PTPRS (Receptor-type tyrosine-protein phosphatase S) in Gallus gallus

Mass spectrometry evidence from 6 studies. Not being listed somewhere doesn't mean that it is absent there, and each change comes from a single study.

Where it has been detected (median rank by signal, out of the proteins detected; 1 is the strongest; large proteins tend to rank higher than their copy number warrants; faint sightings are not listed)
* chondrogenic micromass culture [rank 1200 of 5900 (1 study)]
* brain [rank 1700 of 6300 (1 study)]
* bursa of Fabricius (Gallus gallus with Reticuloendotheliosis virus) [rank 2800 of 5600 (1 study)]
* DT40 cells [rank 3200 of 6100 (1 study)]
* midbrain [rank 3500 of 5800 (1 study)]

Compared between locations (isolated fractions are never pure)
* Gallus gallus embryo cells | migrasomes (collagen) vs cell body | 3.3× higher (n=3)
* Gallus gallus embryo cells | migrasomes (trypsin) vs cell body | 2.7× higher (n=2)